## C-type lectin domain-containing protein (clec-1), Caenorhabditis elegans

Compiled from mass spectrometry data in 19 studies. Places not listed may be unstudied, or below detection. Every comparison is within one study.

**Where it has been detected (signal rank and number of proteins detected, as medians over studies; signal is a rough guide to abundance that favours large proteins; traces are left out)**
whole worm; #680 of 1400 (1 study)
whole body; #1600 of 5100 (5 studies, 650 to 2000)
whole organism; #1600 of 4500 (5 studies, 1300 to 2700)
whole animal; #2000 of 4700 (4 studies, 900 to 2400)
larva; #2100 of 3300 (1 study)

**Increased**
adult day 10 vs adult day 1 [single whole adult Caenorhabditis elegans worms]: 4× (n=10)
adult day 5 vs adult day 1 [single whole adult Caenorhabditis elegans worms]: 11× (n=11)
mobility class C vs mobility class A [single whole aged Caenorhabditis elegans worms]: 1.8× (n=10)
mobility class C vs mobility class B [single whole aged Caenorhabditis elegans worms]: 2.7× (n=10)
L3 larvae (exiting dauer) vs dauer larvae [whole daf-2(e1370) mutant Caenorhabditis elegans larvae]: 9.5× (n=3)
day 6 vs day 0, wild type [insoluble protein aggregates from Caenorhabditis elegans]: 3.6× (n=3)
tif-1A RNAi vs control RNAi at adult day 12 [whole adult Caenorhabditis elegans worms fed E. coli HT115]: 1.5× (n=5)

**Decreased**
adult day 10 vs adult day 5 [single whole adult Caenorhabditis elegans worms]: 2.7× (n=10)
UV-B (60 mJ/cm2, 6 h) vs mock treatment [whole L1 larvae of Caenorhabditis elegans (wild type N2)]: 10× (n=5)
UV-B (60 mJ/cm2, 6 h) vs mock treatment [whole L1 larvae of Caenorhabditis elegans lin-52(n771) mutants]: 3.8× (n=5)
day 5 vs day 1 of adulthood, wild type [whole adult C. elegans worms]: 2× (n=4)
day 15 vs day 1 of adulthood, wild type [whole adult C. elegans worms]: 2.3× (n=4)
ncl-1 RNAi vs control RNAi at adult day 2 [whole adult Caenorhabditis elegans worms fed E. coli HT115]: 2.3× (n=5)
ncl-1 RNAi vs control RNAi at adult day 6 [whole adult Caenorhabditis elegans worms fed E. coli HT115]: 1.6× (n=5)
adult day 12 vs adult day 2, both control RNAi [whole adult Caenorhabditis elegans worms fed E. coli HT115]: 2.4× (n=5)
metformin (100 mM) vs untreated, in wild-type worms [whole wild-type Caenorhabditis elegans worms grown on E. coli]: 2.5× (n=3)